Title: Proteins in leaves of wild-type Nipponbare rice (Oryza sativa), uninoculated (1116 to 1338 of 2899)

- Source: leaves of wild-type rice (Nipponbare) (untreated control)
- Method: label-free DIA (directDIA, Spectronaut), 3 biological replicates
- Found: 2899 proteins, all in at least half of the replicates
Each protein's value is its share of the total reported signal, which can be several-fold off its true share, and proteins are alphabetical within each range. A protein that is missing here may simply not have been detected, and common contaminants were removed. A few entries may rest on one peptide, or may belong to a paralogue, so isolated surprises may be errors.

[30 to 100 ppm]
Gene	Name
2ODD11	2-oxoglutarate-dependent dioxygenase 11
2ODD33	Homoarginine-6-hydroxylase 2-ODD-233
ABCB25	ABC transporter B family member 25
ABCG41	ABC transporter G family member 41
ACBP5	Acyl-CoA-binding domain-containing protein 5
ACS6	1-aminocyclopropane-1-carboxylate synthase 6
ACT3	Actin-3
AGO4A	Protein argonaute 4A
AGPL3	Glucose-1-phosphate adenylyltransferase large subunit 3, chloroplastic/amyloplastic
AGPS1	Glucose-1-phosphate adenylyltransferase small subunit 1, chloroplastic/amyloplastic
BGLU5	Beta-glucosidase 5
BGLU6	Beta-glucosidase 6
CAM1-1	Calmodulin-1
CBP20	Nuclear cap-binding protein subunit 2
CERK1	Chitin elicitor receptor kinase 1
CESA4	Cellulose synthase A catalytic subunit 4 [UDP-forming]
CIGR2	Chitin-inducible gibberellin-responsive protein 2
CINV1	Cytosolic invertase 1
CM-LOX1	Lipoxygenase 7, chloroplastic
CPK12	Calcium-dependent protein kinase 12
CPK28	Calcium-dependent protein kinase 28
CSLF6	Probable mixed-linked glucan synthase 6
CSLH1	Cellulose synthase-like protein H1
CSN6	COP9 signalosome complex subunit 6
EGY2	Probable zinc metalloprotease EGY2, chloroplastic
ETFB	Electron transfer flavoprotein subunit beta, mitochondrial
EXPB2	Expansin-B2
FTSH8	ATP-dependent zinc metalloprotease FTSH 8, mitochondrial
HATB	Probable histone acetyltransferase type B catalytic subunit
HDAC10	Histone deacetylase 10, chloroplastic
HOS58	Homeobox protein knotted-1-like 2
HXK3	Hexokinase-3
ILL7	IAA-amino acid hydrolase ILR1-like 7
IRX14	Probable beta-1,4-xylosyltransferase IRX14
ISPD	2-C-methyl-D-erythritol 4-phosphate cytidylyltransferase, chloroplastic
ISPF	2-C-methyl-D-erythritol 2,4-cyclodiphosphate synthase, chloroplastic
LOC_Os03g03350	Os03g0124900 protein
LOC_Os03g03610	1,3-beta-glucan synthase
LOC_Os03g03949	Expressed protein
LOC_Os03g04440	Expressed protein
LOC_Os03g04470	Expressed protein
LOC_Os03g05806	Os03g0152700 protein
LOC_Os03g07080	poly(A)-specific ribonuclease
LOC_Os03g09210	NADH dehydrogenase [ubiquinone] 1 alpha subcomplex subunit 13
LOC_Os03g09900	Cytochrome b561 and DOMON domain-containing protein
LOC_Os03g10120	COP9 signalosome complex subunit 4
LOC_Os03g10170	Uncharacterized protein
LOC_Os03g10180	Expressed protein
LOC_Os03g11580	Expressed protein
LOC_Os03g11960	Superoxide dismutase [Cu-Zn]
LOC_Os03g12300	HEAT repeat family protein, expressed
LOC_Os03g13540	Purple acid phosphatase
LOC_Os03g14260	Sec7 domain containing protein, expressed
LOC_Os03g15800	Os03g0264700 protein
LOC_Os03g15950	phosphopyruvate hydratase
LOC_Os03g16210	Os03g0268900 protein
LOC_Os03g16800	Clathrin assembly protein, putative, expressed
LOC_Os03g17180	ABC transporter family protein, putative, expressed
LOC_Os03g18370	Os03g0294800 protein
LOC_Os03g19452	Expressed protein
LOC_Os03g20010	NifU-like domain containing protein, expressed
LOC_Os03g20420	non-reducing end alpha-L-arabinofuranosidase
LOC_Os03g20520	Serologically defined breast cancer antigen NY-BR-84, putative, expressed
LOC_Os03g20860	Expressed protein
LOC_Os03g22690	Nuclear pore protein
LOC_Os03g25450	H/ACA ribonucleoprotein complex subunit 4, putative, expressed
LOC_Os03g25850	Expressed protein
LOC_Os03g26630	Os03g0383800 protein
LOC_Os03g27010	Expressed protein
LOC_Os03g27970	Pre-mRNA-processing factor 17
LOC_Os03g28400	Trafficking protein particle complex subunit
LOC_Os03g32630	ABC transporter family protein, expressed
LOC_Os03g42750	Roothairless 1, putative, expressed
LOC_Os03g42950	Retrotransposon protein, putative, Ty3-gypsy subclass
LOC_Os03g43760	non-specific serine/threonine protein kinase
LOC_Os03g43850	DNA repair protein recA, chloroplast, putative, expressed
LOC_Os03g45340	Hsp20/alpha crystallin family protein, expressed
LOC_Os03g45390	glucan endo-1,3-beta-D-glucosidase
LOC_Os03g46660	glucan endo-1,3-beta-D-glucosidase
LOC_Os03g48740	Glycosyltransferase
LOC_Os03g49710	30S ribosomal protein S13, putative, expressed
LOC_Os03g49770	Oxysterol-binding protein, expressed
LOC_Os03g50080	peptidylprolyl isomerase
LOC_Os03g50320	1-phosphatidylinositol 4-kinase
LOC_Os03g51960	Os03g0729300 protein
LOC_Os03g53360	Transferase family protein, expressed
LOC_Os03g56869	ribose-5-phosphate isomerase
LOC_Os03g57760	25.3 kDa vesicle transport protein, putative, expressed
LOC_Os03g58010	Acetyltransferase, GNAT family protein, expressed
LOC_Os03g58170	Stem-specific protein TSJT1, putative, expressed
LOC_Os03g59080	4-coumarate--CoA ligase
LOC_Os03g59610	Os03g0810800 protein
LOC_Os03g60400	40S ribosomal protein S23, putative, expressed
LOC_Os03g61990	Os03g0836200 protein
LOC_Os03g63710	Os03g0854100 protein
LOC_Os03g63950	Os03g0856500 protein
LOC_Os03g64140	Expressed protein
LOC_Os10g01100	non-specific serine/threonine protein kinase
LOC_Os10g02480	NADH-dependent oxidoreductase 2, putative, expressed
LOC_Os10g05730	Armadillo/beta-catenin-like repeat family protein, expressed
LOC_Os10g10170	Pentatricopeptide, putative, expressed
LOC_Os10g20630	Os10g0346600 protein
LOC_Os10g32830	Kinase, pfkB family protein
LOC_Os10g32870	Large ribosomal subunit protein uL11m
LOC_Os10g36000	Remorin, C-terminal region family protein, expressed
LOC_Os10g36390	Multi-copper oxidase type I family protein, putative
LOC_Os10g36760	Os10g0511400 protein
LOC_Os10g37330	Aldo/keto reductase family protein, putative, expressed
LOC_Os10g39100	Os10g0535800 protein
LOC_Os10g40410	Expressed protein
LOC_Os10g40540	3-hydroxyisobutyryl-CoA hydrolase
LOC_Os10g42700	Expressed protein
LOC_Os10g42870	Os10g0579600 protein
LOC_Os11g01490	Outer membrane protein, OMP85 family protein
LOC_Os11g02630	Expressed protein
LOC_Os11g06020	Associated with HOX family protein, expressed
LOC_Os11g06390	Actin
LOC_Os11g06760	Expressed protein
LOC_Os11g07850	Protein-tyrosine phosphatase containing protein, expressed
LOC_Os11g14430	RNA recognition motif family protein, expressed
LOC_Os11g17610	ATP-dependent (S)-NAD(P)H-hydrate dehydratase
LOC_Os11g30410	Ubiquitin-like 1-activating enzyme E1A
LOC_Os11g31890	protein-serine/threonine phosphatase
LOC_Os11g32320	Expressed protein
LOC_Os11g33120	Respiratory burst oxidase protein D, putative, expressed
LOC_Os11g37070	Expressed protein
LOC_Os11g38480	Expressed protein
LOC_Os11g38650	Glycosyltransferase
LOC_Os11g39160	NB-ARC domain containing protein
LOC_Os11g40080	phosphatidate phosphatase
LOC_Os11g42660	Leucine Rich Repeat family protein, expressed
LOC_Os11g43890	Expressed protein
LOC_Os11g44950	Beta-D-xylosidase, putative, expressed
LOC_Os11g48110	Phenylalanine ammonia-lyase
LOC_Os12g01200	non-specific serine/threonine protein kinase
LOC_Os12g04990	Long-chain-fatty-acid--CoA ligase
LOC_Os12g06020	Dcp1-like decapping family protein, expressed
LOC_Os12g06810	Os12g0165000 protein
LOC_Os12g06890	Nucleoporin autopeptidase
LOC_Os12g07020	5-formyltetrahydrofolate cyclo-ligase family protein, putative, expressed
LOC_Os12g12360	Transposon protein, putative, Mutator sub-class, expressed
LOC_Os12g16240	Isoflavone reductase, putative, expressed
LOC_Os12g16350	3-hydroxyisobutyryl-CoA hydrolase
LOC_Os12g34524	Peroxidase
LOC_Os12g35030	Plus-3 domain containing protein, expressed
LOC_Os12g35040.1	2,3-bisphosphoglycerate-independent phosphoglycerate mutase
LOC_Os12g35290	Conserved oligomeric Golgi complex subunit 8
LOC_Os12g35360	Os12g0538900 protein
LOC_Os12g37590	Prefoldin subunit 3
LOC_Os12g37650	Expressed protein
LOC_Os12g38150	Os12g0569300 protein
LOC_Os12g38750	Purple acid phosphatase
LOC_Os12g38920	Heparanase-like protein 2, putative, expressed
LOC_Os12g39420	Os12g0583900 protein
LOC_Os12g41220	Os12g0605400 protein
LOC_Os12g41910	Os12g0613250 protein
LOC_Os12g43370	Methionine aminopeptidase 2
LOC_Os12g43450	Os12g0630200 protein
LOC_Os12g44230	HIPL1 protein, putative, expressed
LYP6	LysM domain-containing GPI-anchored protein LYP6
MDAR1	Monodehydroascorbate reductase 1, peroxisomal
MST3	Sugar transport protein MST3
MTP3	Metal tolerance protein 3
MURE	UDP-N-acetylmuramoyl-L-alanyl-D-glutamate--2,6-diaminopimelate ligase MurE homolog, chloroplastic
NMCP1A	Nuclear matrix constituent protein 1a
OEP80	Outer envelope protein 80, chloroplastic
Os01g0197200	DEAD-box ATP-dependent RNA helicase 20
Os01g0887700	PHD finger protein ALFIN-LIKE 6
Os01g0911100	DEAD-box ATP-dependent RNA helicase 30
Os01g0969100	UDP-D-apiose/UDP-D-xylose synthase
Os02g0149800	Probable protein phosphatase 2C 10
Os02g0157700	Translation factor GUF1 homolog, chloroplastic
Os02g0209100	Coatomer subunit beta'-2
Os02g0506500	Ubiquitin-like modifier-activating enzyme 5
Os03g0179900	Probable lipoxygenase 6
Os03g0215900	Pentatricopeptide repeat-containing protein ATP4 homolog, chloroplastic
Os03g0708100	Phytanoyl-CoA dioxygenase 1
Os03g0767500	Thioredoxin-like protein HCF164, chloroplastic
Os04g0560400	Putative alpha-L-fucosidase 1
Os04g0650300	Probable glucuronosyltransferase Os04g0650300
Os05g0361200	Ferrochelatase-2, chloroplastic
Os06g0573600	Beta-galactosidase 9
Os07g0190800	Thioredoxin H2-1
Os07g0281700	Putative aldehyde oxidase-like protein
Os07g0689300	Lon protease homolog, mitochondrial
Os08g0205900	Probable gamma-aminobutyrate transaminase 3, mitochondrial
Os08g0359500	Uncharacterized protein Os08g0359500
Os08g0547100	Probable 6-phosphogluconolactonase 3, chloroplastic
Os09g0345700	Probable NADH kinase
Os09g0362500	Aminopeptidase M1-C
Os09g0364000	Zinc finger CCCH domain-containing protein 59
Os09g0533900	Endoglucanase 24
Os09g0556500	Cysteine--tRNA ligase CPS1 homolog, chloroplastic/mitochondrial
Os10g0503700	DEAD-box ATP-dependent RNA helicase 12
Os12g0285500	Probable Ufm1-specific protease
Os12g0405100	Zinc finger CCCH domain-containing protein 66
Os12g0429200	Beta-galactosidase 15
Os12g0632700	Malate dehydrogenase, glyoxysomal
OSK3	Serine/threonine protein kinase OSK3
PMM	Phosphomannomutase
PYRD	Dihydroorotate dehydrogenase (quinone), mitochondrial
RAN1	GTP-binding nuclear protein Ran-1
RCCR1	Red chlorophyll catabolite reductase 1, chloroplastic
RGB1	Guanine nucleotide-binding protein subunit beta
RIBA1	Probable bifunctional riboflavin biosynthesis protein RIBA 1, chloroplastic
ROC2/ROC7/ROC1	Homeobox-leucine zipper protein ROC2
SBE1	1,4-alpha-glucan-branching enzyme, chloroplastic/amyloplastic
SC34	Large ribosomal subunit protein uL16z
SCAMP2	Secretory carrier-associated membrane protein 2
SFR2	Beta-glucosidase-like SFR2, chloroplastic
SPPL2	Signal peptide peptidase-like 2
SPS5	Probable sucrose-phosphate synthase 5
STT3B	Dolichyl-diphosphooligosaccharide--protein glycosyltransferase subunit STT3B
THF1	Protein THYLAKOID FORMATION1, chloroplastic
TOP3B	DNA topoisomerase 3-beta
UMPS2	Uridine 5'-monophosphate synthase
URA6	UMP-CMP kinase 3
VDAC3	Mitochondrial outer membrane protein porin 3
VIT1	Vacuolar iron transporter 1
VLN3	Villin-3
WDL1	GDSL esterase/lipase WDL1
YSL6	Probable metal-nicotianamine transporter YSL6
ZIP8	Zinc transporter 8